# beta-Carboline

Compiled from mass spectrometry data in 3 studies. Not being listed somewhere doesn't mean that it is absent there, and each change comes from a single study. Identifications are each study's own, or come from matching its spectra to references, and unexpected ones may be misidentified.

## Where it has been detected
• larva (Danio rerio)  1 study
• fibroblasts (Homo sapiens)  1 study
• bone marrow-derived macrophages (Mus musculus)  1 study

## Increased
• whole 5 dpf zebrafish larvae (pools of 10); CID661578 (10 µM, 24 h) vs DMSO: 2.5x (n=6)